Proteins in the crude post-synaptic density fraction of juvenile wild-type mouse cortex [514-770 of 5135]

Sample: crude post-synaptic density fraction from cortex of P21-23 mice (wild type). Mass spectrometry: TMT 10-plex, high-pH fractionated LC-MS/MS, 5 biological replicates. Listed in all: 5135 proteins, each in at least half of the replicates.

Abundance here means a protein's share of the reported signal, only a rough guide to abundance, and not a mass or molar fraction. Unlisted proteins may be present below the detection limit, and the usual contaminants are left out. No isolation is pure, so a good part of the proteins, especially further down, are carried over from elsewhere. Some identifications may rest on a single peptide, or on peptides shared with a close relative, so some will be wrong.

Ptk2b (Protein-tyrosine kinase 2-beta): 0.042%; Taok1 (Serine/threonine-protein kinase TAO1): 0.042%; Slc4a4 (Electrogenic sodium bicarbonate cotransporter 1): 0.042%; Chmp4b (Charged multivesicular body protein 4b): 0.042%; Ttc7b (Tetratricopeptide repeat protein 7B): 0.042%; Limch1 (LIM and calponin homology domains-containing protein 1): 0.042%; Cacna2d3 (Voltage-dependent calcium channel subunit alpha-2/delta-3): 0.042%; Rplp0 (Large ribosomal subunit protein uL10): 0.042%; Rps15a (Small ribosomal subunit protein uS8): 0.042%; Rpl23 (Large ribosomal subunit protein uL14): 0.042%; Adam23 (Disintegrin and metalloproteinase domain-containing protein 23): 0.042%; Lzts3 (Leucine zipper putative tumor suppressor 3): 0.042%; Rpl11 (Large ribosomal subunit protein uL5): 0.042%; Pde10a (cAMP and cAMP-inhibited cGMP 3',5'-cyclic phosphodiesterase 10A): 0.042%; Uqcrfs1 (Cytochrome b-c1 complex subunit Rieske, mitochondrial): 0.042%; Gnb2 (Guanine nucleotide-binding protein G(I)/G(S)/G(T) subunit beta-2): 0.042%; Acsl6 (Long-chain-fatty-acid--CoA ligase 6): 0.042%; Gabbr1 (Gamma-aminobutyric acid type B receptor subunit 1): 0.041%; Pacsin1 (Protein kinase C and casein kinase substrate in neurons protein 1): 0.041%; Cep170 (Centrosomal protein of 170 kDa): 0.041%; Jcad (Junctional cadherin 5-associated protein): 0.041%; Exoc2 (Exocyst complex component 2): 0.041%; Abcd3 (ATP-binding cassette sub-family D member 3): 0.041%; Idh3g (Isocitrate dehydrogenase [NAD] subunit gamma 1, mitochondrial): 0.041%; Hsp90aa1 (Heat shock protein HSP 90-alpha): 0.041%; Flot1 (Flotillin-1): 0.041%.
Sh3kbp1 (SH3 domain-containing kinase-binding protein 1): 0.041%; Gcn1 (Stalled ribosome sensor GCN1): 0.041%; Mtcl3 (Microtubule cross-linking factor 3): 0.041%; Pnpla8 (Calcium-independent phospholipase A2-gamma): 0.041%; Ildr2 (Immunoglobulin-like domain-containing receptor 2): 0.041%; Rab11b (Ras-related protein Rab-11B): 0.041%; Usp9x (Ubiquitin carboxyl-terminal hydrolase 9X): 0.041%; Dock10 (Dedicator of cytokinesis protein 10): 0.041%; Gsk3b (Glycogen synthase kinase-3 beta): 0.04%; Rpl13a (Large ribosomal subunit protein uL13): 0.04%; Nf1 (Neurofibromin): 0.04%; Hsd17b4 (Peroxisomal multifunctional enzyme type 2): 0.04%; Epha4 (Ephrin type-A receptor 4): 0.04%; Hip1r (Huntingtin-interacting protein 1-related protein): 0.04%; Numbl (Numb-like protein): 0.04%; Erc1 (ELKS/Rab6-interacting/CAST family member 1): 0.04%; Rpl19 (Large ribosomal subunit protein eL19): 0.04%; Nrxn3 (Neurexin-3): 0.04%; Samm50 (Sorting and assembly machinery component 50 homolog): 0.04%; Kiaa1549 (UPF0606 protein KIAA1549): 0.04%; Hyou1 (Hypoxia up-regulated protein 1): 0.04%; Atp1b2 (Sodium/potassium-transporting ATPase subunit beta-2): 0.039%; Oxct1 (Succinyl-CoA:3-ketoacid coenzyme A transferase 1, mitochondrial): 0.039%; Dpysl5 (Dihydropyrimidinase-related protein 5): 0.039%; Mast1 (Microtubule-associated serine/threonine-protein kinase 1): 0.039%; Ehd1 (EH domain-containing protein 1): 0.039%.
Amph (Amphiphysin): 0.039%; Atp6v0d1 (V-type proton ATPase subunit d 1): 0.039%; Hapln1 (Hyaluronan and proteoglycan link protein 1): 0.039%; Hnrnpa2b1 (Heterogeneous nuclear ribonucleoproteins A2/B1): 0.039%; Cacna1b (Voltage-dependent N-type calcium channel subunit alpha-1B): 0.039%; Rps11 (Small ribosomal subunit protein uS17): 0.038%; Mobp (Myelin-associated oligodendrocyte basic protein): 0.038%; Rpl35 (Large ribosomal subunit protein uL29): 0.038%; H1-5 (Histone H1.5): 0.038%; Hexb (Beta-hexosaminidase subunit beta): 0.038%; Gpc1 (Glypican-1): 0.038%; C2cd2l (Phospholipid transfer protein C2CD2L): 0.038%; Dock7 (Dedicator of cytokinesis protein 7): 0.038%; Kif5b (Kinesin-1 heavy chain): 0.037%; Atp5pd (ATP synthase peripheral stalk subunit d, mitochondrial): 0.037%; Dync1li1 (Cytoplasmic dynein 1 light intermediate chain 1): 0.037%; Dnm3 (Dynamin-3): 0.037%; Rps10 (Small ribosomal subunit protein eS10): 0.037%; Huwe1 (E3 ubiquitin-protein ligase HUWE1): 0.037%; Nme1 (Nucleoside diphosphate kinase A): 0.037%; Myo1d (Unconventional myosin-Id): 0.037%; Vwa8 (von Willebrand factor A domain-containing protein 8): 0.037%; Nono (Non-POU domain-containing octamer-binding protein): 0.037%; Rab11fip2 (Rab11 family-interacting protein 2): 0.037%; Mtx1 (Metaxin-1): 0.037%; Cdh13 (Cadherin-13): 0.037%.
Nipsnap2 (Protein NipSnap homolog 2): 0.037%; Nebl (LIM zinc-binding domain-containing Nebulette): 0.037%; Ywhae (14-3-3 protein epsilon): 0.037%; Dbt (Lipoamide acyltransferase component of branched-chain alpha-keto acid dehydrogenase complex, mitochondrial): 0.037%; Slc3a2 (Amino acid transporter heavy chain SLC3A2): 0.037%; Kif21a (Kinesin-like protein KIF21A): 0.037%; Pa2g4 (Proliferation-associated protein 2G4): 0.037%; Tln1 (Talin-1): 0.037%; Ablim2 (Actin-binding LIM protein 2): 0.037%; Cldn11 (Claudin-11): 0.036%; Akap5 (A-kinase anchor protein 5): 0.036%; Gng3 (Guanine nucleotide-binding protein G(I)/G(S)/G(O) subunit gamma-3): 0.036%; Sphkap (A-kinase anchor protein SPHKAP): 0.036%; Ubr4 (E3 ubiquitin-protein ligase UBR4): 0.036%; Grm7 (Metabotropic glutamate receptor 7): 0.036%; Dars1 (Aspartate--tRNA ligase, cytoplasmic): 0.036%; Eif4g3 (Eukaryotic translation initiation factor 4 gamma 3): 0.036%; Atp8a1 (Phospholipid-transporting ATPase IA): 0.036%; Dnaja2 (DnaJ homolog subfamily A member 2): 0.036%; Slmap (Sarcolemmal membrane-associated protein): 0.036%; Nbea (Neurobeachin): 0.035%; Rps7 (Small ribosomal subunit protein eS7): 0.035%; Fech (Ferrochelatase, mitochondrial): 0.035%; Camsap3 (Calmodulin-regulated spectrin-associated protein 3): 0.035%; Cntnap2 (Contactin-associated protein-like 2): 0.035%; Syncrip (Heterogeneous nuclear ribonucleoprotein Q): 0.035%.
Vcp (Transitional endoplasmic reticulum ATPase): 0.035%; Adgrb2 (Adhesion G protein-coupled receptor B2): 0.035%; Dpysl2 (Dihydropyrimidinase-related protein 2): 0.035%; Mtch2 (Mitochondrial carrier homolog 2): 0.035%; Ap1b1 (AP-1 complex subunit beta-1): 0.035%; Mtarc2 (Mitochondrial amidoxime reducing component 2): 0.035%; Mdh1 (Malate dehydrogenase, cytoplasmic): 0.035%; Ahsa1 (Activator of 90 kDa heat shock protein ATPase homolog 1): 0.035%; Arhgef7 (Rho guanine nucleotide exchange factor 7): 0.034%; Dpysl3 (Dihydropyrimidinase-related protein 3): 0.034%; Nwd2 (NACHT and WD repeat domain-containing protein 2): 0.034%; Rab7a (Ras-related protein Rab-7a): 0.034%; Hepacam (Hepatic and glial cell adhesion molecule): 0.034%; Rps8 (Small ribosomal subunit protein eS8): 0.034%; Rab3c (Ras-related protein Rab-3C): 0.034%; Dab2ip (Disabled homolog 2-interacting protein): 0.034%; Vcan (Versican core protein): 0.034%; Eef1b (Elongation factor 1-beta): 0.034%; Rasa3 (Ras GTPase-activating protein 3): 0.034%; Hsph1 (Heat shock protein 105 kDa): 0.034%; Acot9 (Acyl-coenzyme A thioesterase 9, mitochondrial): 0.034%; Napb (Beta-soluble NSF attachment protein): 0.034%; Uqcrb (Cytochrome b-c1 complex subunit 7): 0.034%; Bin1 (Myc box-dependent-interacting protein 1): 0.034%; Htt (Huntingtin): 0.034%; Slc1a3 (Excitatory amino acid transporter 1): 0.034%.
Nnt (NAD(P) transhydrogenase, mitochondrial): 0.034%; Lmtk3 (Serine/threonine-protein kinase LMTK3): 0.034%; Dnajc6 (Auxilin): 0.034%; Trim46 (Tripartite motif-containing protein 46): 0.034%; Myo9a (Unconventional myosin-IXa): 0.034%; Fmn2 (Formin-2): 0.034%; Wdr1 (WD repeat-containing protein 1): 0.034%; Adgrb3 (Adhesion G protein-coupled receptor B3): 0.033%; Csde1 (Cold shock domain-containing protein E1): 0.033%; Atad1 (Outer mitochondrial transmembrane helix translocase): 0.033%; Cyc1 (Cytochrome c1, heme protein, mitochondrial): 0.033%; Rpn1 (Dolichyl-diphosphooligosaccharide--protein glycosyltransferase subunit 1): 0.033%; Arvcf (Splicing regulator ARVCF): 0.033%; Pak3 (Serine/threonine-protein kinase PAK 3): 0.033%; Tars2 (Threonine--tRNA ligase, mitochondrial): 0.033%; Cpe (Carboxypeptidase E): 0.033%; Fkbp8 (Peptidyl-prolyl cis-trans isomerase FKBP8): 0.033%; Ppp1ca (Serine/threonine-protein phosphatase PP1-alpha catalytic subunit): 0.033%; Prkce (Protein kinase C epsilon type): 0.033%; Hnrnpu (Heterogeneous nuclear ribonucleoprotein U): 0.033%; Gprasp1 (G-protein coupled receptor-associated sorting protein 1): 0.033%; Rpl35a (Large ribosomal subunit protein eL33): 0.033%; Rhot1 (Mitochondrial Rho GTPase 1): 0.033%; Bltp1 (Bridge-like lipid transfer protein family member 1): 0.033%; Cc2d1a (Coiled-coil and C2 domain-containing protein 1A): 0.033%; Ncan (Neurocan core protein): 0.033%.
Cacnb4 (Voltage-dependent L-type calcium channel subunit beta-4): 0.032%; Pakap (PALM2-AKAP2 fusion protein): 0.032%; Lrrtm4 (Leucine-rich repeat transmembrane neuronal protein 4): 0.032%; Cul1 (Cullin-1): 0.032%; Crtac1 (Cartilage acidic protein 1): 0.032%; Tbc1d24 (TBC1 domain family member 24): 0.032%; Cmas (N-acylneuraminate cytidylyltransferase): 0.032%; Hras (GTPase HRas): 0.032%; Sdha (Succinate dehydrogenase [ubiquinone] flavoprotein subunit, mitochondrial): 0.032%; Ccdc88a (Girdin): 0.032%; Asap1 (Arf-GAP with SH3 domain, ANK repeat and PH domain-containing protein 1): 0.032%; Rab8a (Ras-related protein Rab-8A): 0.032%; Taok2 (Serine/threonine-protein kinase TAO2): 0.032%; Grip1 (Glutamate receptor-interacting protein 1): 0.032%; Rpl37a (Large ribosomal subunit protein eL43): 0.032%; Mfn2 (Mitofusin-2): 0.032%; Acsl3 (Fatty acid CoA ligase Acsl3): 0.031%; Ndufs8 (NADH dehydrogenase [ubiquinone] iron-sulfur protein 8, mitochondrial): 0.031%; Pitpna (Phosphatidylinositol transfer protein alpha isoform): 0.031%; Atp5mg (ATP synthase F(0) complex subunit g, mitochondrial): 0.031%; Shisa7 (Protein shisa-7): 0.031%; Arhgap23 (Rho GTPase-activating protein 23): 0.031%; Hdlbp (Vigilin): 0.031%; Jph3 (Junctophilin-3): 0.031%; Cadps (Calcium-dependent secretion activator 1): 0.031%; Phldb1 (Pleckstrin homology-like domain family B member 1): 0.031%.
Phf24 (PHD finger protein 24): 0.031%; Map7d1 (MAP7 domain-containing protein 1): 0.031%; Rgs7 (Regulator of G-protein signaling 7): 0.031%; Arcn1 (Coatomer subunit delta): 0.031%; Dhrs4 (Dehydrogenase/reductase SDR family member 4): 0.031%; Plcl2 (Inactive phospholipase C-like protein 2): 0.031%; Ppib (Peptidyl-prolyl cis-trans isomerase B): 0.031%; Kif1a (Kinesin-like protein KIF1A): 0.031%; Srgap3 (SLIT-ROBO Rho GTPase-activating protein 3): 0.031%; Tcof1 (Treacle protein): 0.031%; Scamp5 (Secretory carrier-associated membrane protein 5): 0.031%; Ndufv2 (NADH dehydrogenase [ubiquinone] flavoprotein 2, mitochondrial): 0.031%; Coro2a (Coronin-2A): 0.031%; Pcbp1 (Poly(rC)-binding protein 1): 0.03%; Rpl30 (Large ribosomal subunit protein eL30): 0.03%; Stxbp5l (Syntaxin-binding protein 5-like): 0.03%; Arhgap1 (Rho GTPase-activating protein 1): 0.03%; Ntrk3 (NT-3 growth factor receptor): 0.03%; Cyld (Ubiquitin carboxyl-terminal hydrolase CYLD): 0.03%; Pgm2l1 (Glucose 1,6-bisphosphate synthase): 0.03%; Madd (MAP kinase-activating death domain protein): 0.03%; Mtco2 (Cytochrome c oxidase subunit 2): 0.03%; Gtf2i (General transcription factor II-I): 0.03%; Slc27a4 (Long-chain fatty acid transport protein 4): 0.03%; Ube2v1 (Ubiquitin-conjugating enzyme E2 variant 1): 0.03%; Efr3b (Protein EFR3 homolog B): 0.03%.
Capn5 (Calpain-5): 0.03%; Ndufs2 (NADH dehydrogenase [ubiquinone] iron-sulfur protein 2, mitochondrial): 0.03%; Elmo2 (Engulfment and cell motility protein 2): 0.03%; Rpl38 (Large ribosomal subunit protein eL38): 0.03%; Exoc6b (Exocyst complex component 6B): 0.03%; Rpl24 (Large ribosomal subunit protein eL24): 0.03%; Rbm14 (RNA-binding protein 14): 0.03%; Twf2 (Twinfilin-2): 0.03%; Pitpnm1 (Membrane-associated phosphatidylinositol transfer protein 1): 0.03%; Aifm3 (Apoptosis-inducing factor 3): 0.03%; Timm50 (Mitochondrial import inner membrane translocase subunit TIM50): 0.03%; Cobl (Protein cordon-bleu): 0.03%; Nav3 (Neuron navigator 3): 0.03%; Iqsec3 (IQ motif and SEC7 domain-containing protein 3): 0.029%; Trappc9 (Trafficking protein particle complex subunit 9): 0.029%; Ncdn (Neurochondrin): 0.029%; Stx1b (Syntaxin-1B): 0.029%; Fam81a (Protein FAM81A): 0.029%; Oxr1 (Oxidation resistance protein 1): 0.029%; Slk (STE20-like serine/threonine-protein kinase): 0.029%; Cyp46a1 (Cholesterol 24-hydroxylase): 0.029%; Rgs9 (Regulator of G-protein signaling 9): 0.029%; Glul (Glutamine synthetase): 0.029%; Homer2 (Homer protein homolog 2): 0.029%; Gpm6b (Neuronal membrane glycoprotein M6-b): 0.029%; Cntn6 (Contactin-6): 0.029%.
Mtdh (Protein LYRIC): 0.029%; Prkar2a (cAMP-dependent protein kinase type II-alpha regulatory subunit): 0.029%; Pls3 (Plastin-3): 0.029%; Ctbp1 (C-terminal-binding protein 1): 0.029%; Rab1b (Ras-related protein Rab-1B): 0.029%; Tuba4a (Tubulin alpha-4A chain): 0.029%; Gabarapl2 (Gamma-aminobutyric acid receptor-associated protein-like 2): 0.029%; Actr2 (Actin-related protein 2): 0.029%; Klc2 (Kinesin light chain 2): 0.029%; Tenm2 (Teneurin-2): 0.029%; Bcan (Brevican core protein): 0.029%; Arhgap35 (Rho GTPase-activating protein 35): 0.029%; Dbnl (Drebrin-like protein): 0.029%; Rpl37 (Large ribosomal subunit protein eL37): 0.029%; Cacna1e (Voltage-dependent R-type calcium channel subunit alpha-1E): 0.029%; Dagla (Diacylglycerol lipase-alpha): 0.029%; Rps5 (Small ribosomal subunit protein uS7): 0.029%; Myef2 (Myelin expression factor 2): 0.029%; Sec31a (Protein transport protein Sec31A): 0.028%; Rpl14 (Large ribosomal subunit protein eL14): 0.028%; Eef1d (Elongation factor 1-delta): 0.028%; Igsf9b (Protein turtle homolog B): 0.028%; Timm44 (Mitochondrial import inner membrane translocase subunit TIM44): 0.028%.